## F-box only protein 10 (Fbxo10) in Rattus norvegicus

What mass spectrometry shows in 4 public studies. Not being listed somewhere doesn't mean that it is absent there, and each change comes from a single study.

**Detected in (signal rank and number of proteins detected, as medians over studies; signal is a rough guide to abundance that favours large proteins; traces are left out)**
- neurointermediate lobe of pituitary — #3900 of 7400 (2 studies, 3700 to 4000)
- frontal cortex — #4000 of 6700 (1 study)
- INS-1E cells — #6200 of 10000 (1 study)

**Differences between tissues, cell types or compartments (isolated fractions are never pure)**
- nucleus vs total lysate, in Rattus norvegicus INS-1E cells: 2.2-fold higher (n=3)